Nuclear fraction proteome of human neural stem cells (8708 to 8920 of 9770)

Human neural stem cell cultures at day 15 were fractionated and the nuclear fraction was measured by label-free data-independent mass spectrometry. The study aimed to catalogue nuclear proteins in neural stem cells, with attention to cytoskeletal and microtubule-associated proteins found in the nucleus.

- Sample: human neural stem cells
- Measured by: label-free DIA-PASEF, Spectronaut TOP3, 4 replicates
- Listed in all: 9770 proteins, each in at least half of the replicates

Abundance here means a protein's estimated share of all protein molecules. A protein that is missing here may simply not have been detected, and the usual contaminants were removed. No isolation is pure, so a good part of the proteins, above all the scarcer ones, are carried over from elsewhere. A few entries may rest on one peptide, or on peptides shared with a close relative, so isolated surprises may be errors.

- KATNAL1, Katanin p60 ATPase-containing subunit A-like 1 [Q9BW62] [5.1 ppm, known location: cytoplasm and cytoskeleton]
- WDR47, WD repeat-containing protein 47 [O94967] [5.1 ppm, known location: cytoplasm and cytoskeleton]
- B4GALT2, Beta-1,4-galactosyltransferase 2 [O60909] [5.1 ppm, known location: Golgi]
- HBP1, HMG box-containing protein 1 [O60381] [5.1 ppm, known location: nucleus]
- ACOT1, Acyl-coenzyme A thioesterase 1 [Q86TX2] [5.1 ppm, seen in 2 of 4, known location: cytoplasm and cytosol]
- AGO3, Protein argonaute-3 [Q9H9G7] [5.1 ppm, known location: cytoplasm and p-body]
- EPN3, Epsin-3 [Q9H201] [5.1 ppm, known location: cytoplasm and perinuclear region]
- MAPK10, Mitogen-activated protein kinase 10 [P53779] [5.1 ppm, known location: cytoplasm and membrane]
- DHRS2, Dehydrogenase/reductase SDR family member 2, mitochondrial [Q13268] [5.1 ppm, known location: mitochondrion and nucleus]
- C1QTNF6, Complement C1q tumor necrosis factor-related protein 6 [Q9BXI9] [5.1 ppm, known location: secreted]
- ZFAND1, AN1-type zinc finger protein 1 [Q8TCF1] [5.1 ppm, known location: cytoplasm and stress granule]
- PIGL, N-acetylglucosaminyl-phosphatidylinositol de-N-acetylase [Q9Y2B2] [5.1 ppm, known location: endoplasmic reticulum]
- HACE1, E3 ubiquitin-protein ligase HACE1 [Q8IYU2] [5.1 ppm, known location: Golgi and cytoplasm]
- BLOC1S3, Biogenesis of lysosome-related organelles complex 1 subunit 3 [Q6QNY0] [5.1 ppm, known location: cytoplasm]
- PTAR1, Protein prenyltransferase alpha subunit repeat-containing protein 1 [Q7Z6K3] [5.1 ppm]
- FBRSL1, Fibrosin-1-like protein [Q9HCM7] [5.1 ppm]
- QSOX1, Sulfhydryl oxidase 1 [O00391] [5.1 ppm, known location: Golgi and secreted]
- MIB2, E3 ubiquitin-protein ligase MIB2 [Q96AX9] [5.1 ppm, known location: cytoplasm and endosome]
- WNT8B, Protein Wnt-8b [Q93098] [5.1 ppm, seen in 2 of 4, known location: secreted and extracellular space]
- PLEKHF2, Pleckstrin homology domain-containing family F member 2 [Q9H8W4] [5.1 ppm, known location: early endosome membrane and endoplasmic reticulum]
- ZFP30, Zinc finger protein 30 homolog [Q9Y2G7] [5.1 ppm, known location: nucleus]
- PPTC7, Protein phosphatase PTC7 homolog [Q8NI37] [5 ppm, known location: mitochondrion]
- LINGO1, Leucine-rich repeat and immunoglobulin-like domain-containing nogo receptor-interacting protein 1 [Q96FE5] [5 ppm, known location: cell membrane]
- DTNBP1, Dysbindin [Q96EV8] [5 ppm, known location: cytoplasm and cytoplasmic vesicle membrane]
- MCOLN1, Mucolipin-1 [Q9GZU1] [5 ppm, known location: late endosome membrane and lysosome]
- DOP1B, Protein DOP1B [Q9Y3R5] [5 ppm, known location: early endosome membrane and Golgi]
- NR2C2AP, Nuclear receptor 2C2-associated protein [Q86WQ0] [5 ppm, known location: nucleus]
- STK17B, Serine/threonine-protein kinase 17B [O94768] [5 ppm, known location: nucleus and cell membrane]
- POLE4, DNA polymerase epsilon subunit 4 [Q9NR33] [5 ppm, known location: nucleus]
- RBM41, RNA-binding protein 41 [Q96IZ5] [5 ppm]
- NRXN2, Neurexin-2 [Q9P2S2] [5 ppm, seen in 3 of 4, known location: presynaptic cell membrane]
- GCC2, GRIP and coiled-coil domain-containing protein 2 [Q8IWJ2] [5 ppm, known location: cytoplasm and Golgi]
- SEPTIN12, Septin-12 [Q8IYM1] [5 ppm, seen in 2 of 4, known location: cytoplasm and cytoskeleton]
- S100A10, Protein S100-A10 [P60903] [5 ppm]
- SARAF, Store-operated calcium entry-associated regulatory factor [Q96BY9] [5 ppm, known location: endoplasmic reticulum]
- RCHY1, RING finger and CHY zinc finger domain-containing protein 1 [Q96PM5] [5 ppm, known location: nucleus and cytoplasm]
- COG6, Conserved oligomeric Golgi complex subunit 6 [Q9Y2V7] [5 ppm, known location: Golgi]
- ZDHHC21, Palmitoyltransferase ZDHHC21 [Q8IVQ6] [5 ppm, seen in 3 of 4, known location: Golgi and cell membrane]
- CDKN1B, Cyclin-dependent kinase inhibitor 1B [P46527] [5 ppm, seen in 3 of 4, known location: nucleus and cytoplasm]
- SLC45A4, Solute carrier family 45 member 4 [Q5BKX6] [5 ppm, known location: membrane]
- METTL1, tRNA (guanine-N(7)-)-methyltransferase [Q9UBP6] [5 ppm, known location: nucleus]
- RFWD3, E3 ubiquitin-protein ligase RFWD3 [Q6PCD5] [5 ppm, known location: nucleus and pml body]
- VPS13D, Intermembrane lipid transfer protein VPS13D [Q5THJ4] [5 ppm, seen in 3 of 4]
- MREG, Melanoregulin [Q8N565] [5 ppm, known location: apical cell membrane and melanosome membrane]
- TRIM4, E3 ubiquitin-protein ligase TRIM4 [Q9C037] [5 ppm, seen in 3 of 4, known location: cytoplasm]
- SNAPC1, snRNA-activating protein complex subunit 1 [Q16533] [5 ppm, known location: nucleus]
- FUNDC1, FUN14 domain-containing protein 1 [Q8IVP5] [5 ppm, known location: mitochondrion]
- GMCL1, Germ cell-less protein-like 1 [Q96IK5] [5 ppm, known location: nucleus]
- LEPROT, Leptin receptor gene-related protein [O15243] [5 ppm, known location: Golgi and endosome membrane]
- KLHL26, Kelch-like protein 26 [Q53HC5] [5 ppm]
- FAM117A, Protein FAM117A [Q9C073] [5 ppm]
- AGGF1, Angiogenic factor with G patch and FHA domains 1 [Q8N302] [5 ppm, known location: cytoplasm and secreted]
- SEMA3C, Semaphorin-3C [Q99985] [5 ppm, known location: secreted]
- USP12, Ubiquitin carboxyl-terminal hydrolase 12 [O75317] [5 ppm, known location: nucleus and cytoplasm]
- KXD1, KxDL motif-containing protein 1 [Q9BQD3] [5 ppm, known location: lysosome]
- EDIL3, EGF-like repeat and discoidin I-like domain-containing protein 3 [O43854] [5 ppm, known location: secreted]
- KRT7, Keratin, type II cytoskeletal 7 [P08729] [5 ppm, seen in 2 of 4, known location: cytoplasm]
- ULK3, Serine/threonine-protein kinase ULK3 [Q6PHR2] [5 ppm, known location: cytoplasm]
- ZNF587, Zinc finger protein 587 [Q96SQ5] [5 ppm, known location: nucleus]
- MOB2, MOB kinase activator 2 [Q70IA6] [5 ppm, known location: nucleus and cytoplasm]
- FIRRM, FIGNL1-interacting regulator of recombination and mitosis [Q9NSG2] [5 ppm, known location: chromosome and centromere]
- DEPDC5, GATOR1 complex protein DEPDC5 [O75140] [5 ppm, known location: lysosome and cytoplasm]
- CEP295, Centrosomal protein of 295 kDa [Q9C0D2] [5 ppm, seen in 3 of 4, known location: cytoplasm and cytoskeleton]
- IKZF1, DNA-binding protein Ikaros [Q13422] [5 ppm, known location: nucleus and cytoplasm]
- MMAA, Methylmalonic aciduria type A protein, mitochondrial [Q8IVH4] [5 ppm, known location: mitochondrion and cytoplasm]
- DFFB, DNA fragmentation factor subunit beta [O76075] [4.9 ppm, known location: cytoplasm and nucleus]
- GABPB2, GA-binding protein subunit beta-2 [Q8TAK5] [4.9 ppm, known location: nucleus]
- FAM193B, Protein FAM193B [Q96PV7] [4.9 ppm, known location: cytoplasm and nucleus]
- CPNE7, Copine-7 [Q9UBL6] [4.9 ppm, known location: cytoplasm and nucleus]
- CMIP, C-Maf-inducing protein [Q8IY22] [4.9 ppm, known location: nucleus and cytoplasm]
- NAP1L3, Nucleosome assembly protein 1-like 3 [Q99457] [4.9 ppm, known location: nucleus]
- SLC25A14, Brain mitochondrial carrier protein 1 [O95258] [4.9 ppm, known location: mitochondrion]
- MPPED2, Metallophosphoesterase MPPED2 [Q15777] [4.9 ppm]
- LAMA3, Laminin subunit alpha-3 [Q16787] [4.9 ppm, seen in 3 of 4, known location: secreted and extracellular space]
- ZNF551, Zinc finger protein 551 [Q7Z340] [4.9 ppm, known location: nucleus]
- DENND10, DENN domain-containing protein 10 [Q8TCE6] [4.9 ppm, known location: late endosome]
- ZBTB46, Zinc finger and BTB domain-containing protein 46 [Q86UZ6] [4.9 ppm, known location: nucleus]
- IGSF22, Immunoglobulin superfamily member 22 [Q8N9C0] [4.9 ppm, seen in 3 of 4]
- FMN2, Formin-2 [Q9NZ56] [4.9 ppm, known location: cytoplasm and cytoskeleton]
- SNRK, SNF-related serine/threonine-protein kinase [Q9NRH2] [4.9 ppm, known location: nucleus]
- SLC25A32, Solute carrier family 25 member 32 [Q9H2D1] [4.9 ppm, known location: mitochondrion]
- SSH2, Protein phosphatase Slingshot homolog 2 [Q76I76] [4.9 ppm, known location: cytoplasm and cytoskeleton]
- SEPHS2, Selenide, water dikinase 2 [Q99611] [4.9 ppm]
- ATP8A2, Phospholipid-transporting ATPase IB [Q9NTI2] [4.9 ppm, seen in 2 of 4, known location: membrane and Golgi]
- FPGS, Folylpolyglutamate synthase, mitochondrial [Q05932] [4.9 ppm, known location: mitochondrion and cytoplasm]
- TMEM115, Transmembrane protein 115 [Q12893] [4.9 ppm, known location: Golgi]
- CA8, Carbonic anhydrase-related protein [P35219] [4.9 ppm, seen in 3 of 4]
- TBC1D22A, TBC1 domain family member 22A [Q8WUA7] [4.9 ppm]
- GPBP1L1, Vasculin-like protein 1 [Q9HC44] [4.9 ppm, known location: nucleus]
- FGFR1OP2, FGFR1 oncogene partner 2 [Q9NVK5] [4.9 ppm, known location: cytoplasm]
- NDUFV3, NADH dehydrogenase [ubiquinone] flavoprotein 3, mitochondrial [P56181] [4.9 ppm, known location: mitochondrion]
- APIP, Methylthioribulose-1-phosphate dehydratase [Q96GX9] [4.9 ppm, known location: cytoplasm]
- ZNF200, Zinc finger protein 200 [P98182] [4.9 ppm, seen in 3 of 4, known location: nucleus]
- TSC22D2, TSC22 domain family protein 2 [O75157] [4.9 ppm]
- MTMR3, Phosphatidylinositol-3,5-bisphosphate 3-phosphatase MTMR3 [Q13615] [4.9 ppm, known location: cytoplasm and cytosol]
- NRP1, Neuropilin-1 [O14786] [4.9 ppm, known location: secreted and mitochondrion]
- ANKRD33B, Ankyrin repeat domain-containing protein 33B [A6NCL7] [4.9 ppm, seen in 3 of 4]
- RNF41, E3 ubiquitin-protein ligase NRDP1 [Q9H4P4] [4.9 ppm]
- GNA14, Guanine nucleotide-binding protein subunit alpha-14 [O95837] [4.9 ppm, seen in 3 of 4]
- TBC1D7, TBC1 domain family member 7 [Q9P0N9] [4.9 ppm, known location: lysosome and cytoplasmic vesicle]
- SUGCT, Succinyl-CoA:glutarate CoA-transferase [Q9HAC7] [4.8 ppm, known location: mitochondrion]
- RASSF7, Ras association domain-containing protein 7 [Q02833] [4.8 ppm, known location: cytoplasm and cytoskeleton]
- IGSF9B, Protein turtle homolog B [Q9UPX0] [4.8 ppm, known location: postsynaptic cell membrane and postsynaptic density]
- YOD1, Ubiquitin thioesterase OTU1 [Q5VVQ6] [4.8 ppm, known location: cytoplasm]
- PSEN2, Presenilin-2 [P49810] [4.8 ppm, known location: endoplasmic reticulum and Golgi]
- CAMK1D, Calcium/calmodulin-dependent protein kinase type 1D [Q8IU85] [4.8 ppm, known location: cytoplasm and nucleus]
- ANKRD40, Ankyrin repeat domain-containing protein 40 [Q6AI12] [4.8 ppm]
- ZDHHC12, Palmitoyltransferase ZDHHC12 [Q96GR4] [4.8 ppm, known location: Golgi and endoplasmic reticulum]
- TTC9, Tetratricopeptide repeat protein 9A [Q92623] [4.8 ppm]
- FBXO33, F-box only protein 33 [Q7Z6M2] [4.8 ppm, seen in 3 of 4]
- BTBD7, BTB/POZ domain-containing protein 7 [Q9P203] [4.8 ppm, seen in 2 of 4, known location: nucleus]
- LRRC17, Leucine-rich repeat-containing protein 17 [Q8N6Y2] [4.8 ppm, seen in 3 of 4, known location: secreted and extracellular space]
- ZBED6, Zinc finger BED domain-containing protein 6 [P86452] [4.8 ppm, known location: nucleus and nucleolus]
- FBXL17, F-box/LRR-repeat protein 17 [Q9UF56] [4.8 ppm, known location: cytoplasm and nucleus]
- ITGA4, Integrin alpha-4 [P13612] [4.8 ppm, seen in 3 of 4, known location: membrane]
- SESN1, Sestrin-1 [Q9Y6P5] [4.8 ppm, known location: nucleus and cytoplasm]
- NDUFA1, NADH dehydrogenase [ubiquinone] 1 alpha subcomplex subunit 1 [O15239] [4.8 ppm, seen in 3 of 4, known location: mitochondrion]
- MTHFD2L, Bifunctional methylenetetrahydrofolate dehydrogenase/cyclohydrolase 2, mitochondrial [Q9H903] [4.8 ppm, seen in 3 of 4, known location: mitochondrion]
- INVS, Inversin [Q9Y283] [4.8 ppm, known location: cytoplasm and cytoskeleton]
- RBBP8, DNA endonuclease RBBP8 [Q99708] [4.8 ppm, known location: nucleus and chromosome]
- NDUFAF5, Arginine-hydroxylase NDUFAF5, mitochondrial [Q5TEU4] [4.8 ppm, seen in 2 of 4, known location: mitochondrion]
- SDHAF2, Succinate dehydrogenase assembly factor 2, mitochondrial [Q9NX18] [4.8 ppm, known location: mitochondrion]
- PNPO, Pyridoxine-5'-phosphate oxidase [Q9NVS9] [4.8 ppm]
- TMEM39A, Transmembrane protein 39A [Q9NV64] [4.8 ppm, known location: endoplasmic reticulum]
- RIT1, GTP-binding protein Rit1 [Q92963] [4.8 ppm, known location: cell membrane]
- BCDIN3D, RNA 5'-monophosphate methyltransferase [Q7Z5W3] [4.8 ppm, known location: cytoplasm]
- PRODH, Proline dehydrogenase 1, mitochondrial [O43272] [4.8 ppm, known location: mitochondrion]
- BRSK1, Serine/threonine-protein kinase BRSK1 [Q8TDC3] [4.8 ppm, known location: cytoplasm and nucleus]
- ZNF175, Zinc finger protein 175 [Q9Y473] [4.8 ppm, known location: cytoplasm and nucleus]
- WASHC2A, WASH complex subunit 2A [Q641Q2] [4.8 ppm, known location: early endosome membrane and cell membrane]
- SLC2A4, Solute carrier family 2, facilitated glucose transporter member 4 [P14672] [4.8 ppm, known location: cell membrane and endomembrane system]
- MYRF, Myelin regulatory factor [Q9Y2G1] [4.8 ppm, seen in 3 of 4, known location: endoplasmic reticulum and nucleus]
- GAREM1, GRB2-associated and regulator of MAPK protein 1 [Q9H706] [4.8 ppm]
- TNRC6C, Trinucleotide repeat-containing gene 6C protein [Q9HCJ0] [4.8 ppm]
- MYL12B, Myosin regulatory light chain 12B [O14950] [4.8 ppm]
- ISG15, Ubiquitin-like protein ISG15 [P05161] [4.7 ppm, known location: cytoplasm and secreted]
- ZNF177, Zinc finger protein 177 [Q13360] [4.7 ppm, seen in 3 of 4, known location: nucleus]
- PRKCA, Protein kinase C alpha type [P17252] [4.7 ppm, known location: cytoplasm and cell membrane]
- KANK1, KN motif and ankyrin repeat domain-containing protein 1 [Q14678] [4.7 ppm, known location: cytoplasm and cell cortex]
- EEF1AKMT1, EEF1A lysine methyltransferase 1 [Q8WVE0] [4.7 ppm, seen in 3 of 4, known location: cytoplasm]
- NICN1, Nicolin-1 [Q9BSH3] [4.7 ppm, known location: nucleus]
- ITPK1, Inositol-tetrakisphosphate 1-kinase [Q13572] [4.7 ppm]
- ANKRD12, Ankyrin repeat domain-containing protein 12 [Q6UB98] [4.7 ppm, known location: nucleus]
- NAA60, N-alpha-acetyltransferase 60 [Q9H7X0] [4.7 ppm, seen in 3 of 4, known location: Golgi]
- ZNF805, Zinc finger protein 805 [Q5CZA5] [4.7 ppm, known location: nucleus]
- VHL, von Hippel-Lindau disease tumor suppressor [P40337] [4.7 ppm, seen in 3 of 4, known location: cytoplasm and cell membrane]
- CCDC138, Coiled-coil domain-containing protein 138 [Q96M89] [4.7 ppm]
- TRIO, Triple functional domain protein [O75962] [4.7 ppm, known location: cytoplasm and cell projection]
- RAP1GAP, Rap1 GTPase-activating protein 1 [P47736] [4.7 ppm, known location: Golgi]
- SLC3A1, Amino acid transporter heavy chain SLC3A1 [Q07837] [4.7 ppm, seen in 2 of 4, known location: cell membrane and apical cell membrane]
- UBE3D, E3 ubiquitin-protein ligase E3D [Q7Z6J8] [4.7 ppm, seen in 2 of 4, known location: cytoplasm]
- COASY, Bifunctional coenzyme A synthase [Q13057] [4.7 ppm, known location: cytoplasm and mitochondrion]
- KCMF1, E3 ubiquitin-protein ligase KCMF1 [Q9P0J7] [4.7 ppm, known location: cytoplasm and late endosome]
- PTOV1, Prostate tumor-overexpressed gene 1 protein [Q86YD1] [4.7 ppm, known location: cytoplasm and nucleus]
- BTG3, Protein BTG3 [Q14201] [4.7 ppm, seen in 3 of 4]
- HDAC4, Histone deacetylase 4 [P56524] [4.7 ppm, known location: nucleus and cytoplasm]
- SSNA1, Microtubule nucleation factor SSNA1 [O43805] [4.7 ppm, known location: nucleus and cytoplasm]
- TUSC2, Tumor suppressor candidate 2 [O75896] [4.7 ppm]
- DBP, D site-binding protein [Q10586] [4.7 ppm, known location: nucleus]
- SMPD2, Sphingomyelin phosphodiesterase 2 [O60906] [4.7 ppm, known location: cell membrane]
- RBKS, Ribokinase [Q9H477] [4.7 ppm, known location: cytoplasm and nucleus]
- CEP152, Centrosomal protein of 152 kDa [O94986] [4.7 ppm, seen in 3 of 4, known location: cytoplasm and cytoskeleton]
- COMMD5, COMM domain-containing protein 5 [Q9GZQ3] [4.7 ppm, known location: cytoplasm and nucleus]
- ZNF624, Zinc finger protein 624 [Q9P2J8] [4.6 ppm, known location: nucleus]
- PCBD2, Pterin-4-alpha-carbinolamine dehydratase 2 [Q9H0N5] [4.6 ppm, seen in 3 of 4]
- SPRED2, Sprouty-related, EVH1 domain-containing protein 2 [Q7Z698] [4.6 ppm, known location: cell membrane and cytoplasmic vesicle]
- ZNF133, Zinc finger protein 133 [P52736] [4.6 ppm, seen in 3 of 4, known location: nucleus]
- PLA2G6, 85/88 kDa calcium-independent phospholipase A2 [O60733] [4.6 ppm, known location: cytoplasm and cell membrane]
- COL6A2, Collagen alpha-2(VI) chain [P12110] [4.6 ppm, known location: secreted and extracellular space]
- ZNF772, Zinc finger protein 772 [Q68DY9] [4.6 ppm, known location: nucleus]
- PRSS8, Prostasin [Q16651] [4.6 ppm, known location: cell membrane and secreted]
- POC5, Centrosomal protein POC5 [Q8NA72] [4.6 ppm, known location: cytoplasm and cytoskeleton]
- LRR1, Leucine-rich repeat protein 1 [Q96L50] [4.6 ppm, known location: nucleus]
- ZNF714, Zinc finger protein 714 [Q96N38] [4.6 ppm, known location: nucleus]
- EBF2, Transcription factor COE2 [Q9HAK2] [4.6 ppm, seen in 2 of 4, known location: nucleus]
- RSAD1, Radical S-adenosyl methionine domain-containing protein 1, mitochondrial [Q9HA92] [4.6 ppm, known location: mitochondrion]
- ZMIZ2, Zinc finger MIZ domain-containing protein 2 [Q8NF64] [4.6 ppm, known location: nucleus]
- RORB, Nuclear receptor ROR-beta [Q92753] [4.6 ppm, seen in 3 of 4, known location: nucleus and nucleoplasm]
- ZNF354A, Zinc finger protein 354A [O60765] [4.6 ppm, seen in 3 of 4, known location: nucleus]
- ZNF829, Zinc finger protein 829 [Q3KNS6] [4.6 ppm, seen in 3 of 4, known location: nucleus]
- TRO, Trophinin [Q12816] [4.6 ppm]
- STARD13, StAR-related lipid transfer protein 13 [Q9Y3M8] [4.6 ppm, known location: cytoplasm and membrane]
- CCNE1, G1/S-specific cyclin-E1 [P24864] [4.6 ppm, known location: nucleus]
- TRIM45, E3 ubiquitin-protein ligase TRIM45 [Q9H8W5] [4.6 ppm, known location: cytoplasm and nucleus]
- ARID3C, AT-rich interactive domain-containing protein 3C [A6NKF2] [4.6 ppm, seen in 3 of 4, known location: nucleus]
- FCHO1, F-BAR domain only protein 1 [O14526] [4.6 ppm, known location: membrane and clathrin-coated pit]
- POLH, DNA polymerase eta [Q9Y253] [4.6 ppm, seen in 3 of 4, known location: nucleus]
- SMURF1, E3 ubiquitin-protein ligase SMURF1 [Q9HCE7] [4.6 ppm, seen in 3 of 4, known location: cytoplasm and cell membrane]
- PEX26, Peroxisome assembly protein 26 [Q7Z412] [4.6 ppm, seen in 3 of 4, known location: peroxisome]
- CTC1, CST complex subunit CTC1 [Q2NKJ3] [4.6 ppm, known location: nucleus and chromosome]
- MAML2, Mastermind-like protein 2 [Q8IZL2] [4.6 ppm, seen in 2 of 4, known location: nucleus]
- HELZ, Probable helicase with zinc finger domain [P42694] [4.6 ppm, known location: nucleus]
- FCSK, L-fucose kinase [Q8N0W3] [4.6 ppm, seen in 3 of 4]
- ENPP2, Autotaxin [Q13822] [4.6 ppm, known location: secreted]
- PLEKHH1, Pleckstrin homology domain-containing family H member 1 [Q9ULM0] [4.6 ppm, seen in 3 of 4]
- AGA, N(4)-(beta-N-acetylglucosaminyl)-L-asparaginase [P20933] [4.6 ppm, seen in 3 of 4, known location: lysosome]
- KCTD3, BTB/POZ domain-containing protein KCTD3 [Q9Y597] [4.6 ppm, known location: cell membrane]
- OGFRL1, Opioid growth factor receptor-like protein 1 [Q5TC84] [4.6 ppm]
- TMEM121B, Transmembrane protein 121B [Q9BXQ6] [4.5 ppm]
- FAN1, Fanconi-associated nuclease 1 [Q9Y2M0] [4.5 ppm, known location: nucleus]
- ANKRD13C, Ankyrin repeat domain-containing protein 13C [Q8N6S4] [4.5 ppm, seen in 2 of 4, known location: endoplasmic reticulum]
- STK16, Serine/threonine-protein kinase 16 [O75716] [4.5 ppm, known location: cytoplasm and perinuclear region]
- DCLRE1B, 5' exonuclease Apollo [Q9H816] [4.5 ppm, known location: chromosome and telomere]
- HIF1A, Hypoxia-inducible factor 1-alpha [Q16665] [4.5 ppm, seen in 3 of 4, known location: cytoplasm and nucleus]
- TIMM10B, Mitochondrial import inner membrane translocase subunit Tim10 B [Q9Y5J6] [4.5 ppm, known location: mitochondrion]
- AFTPH, Aftiphilin [Q6ULP2] [4.5 ppm, known location: cytoplasm and perinuclear region]
- SIDT2, SID1 transmembrane family member 2 [Q8NBJ9] [4.5 ppm, known location: lysosome and cell membrane]
- MLLT6, Protein AF-17 [P55198] [4.5 ppm, known location: nucleus]
- CALCOCO1, Calcium-binding and coiled-coil domain-containing protein 1 [Q9P1Z2] [4.5 ppm, seen in 3 of 4, known location: cytoplasm and nucleus]
- VGLL4, Transcription cofactor vestigial-like protein 4 [Q14135] [4.5 ppm, known location: nucleus]
- KIAA0232, Uncharacterized protein KIAA0232 [Q92628] [4.5 ppm]
- AASDH, Beta-alanine-activating enzyme [Q4L235] [4.5 ppm, seen in 3 of 4]
- PPP1R16A, Protein phosphatase 1 regulatory subunit 16A [Q96I34] [4.5 ppm, seen in 3 of 4, known location: cell membrane]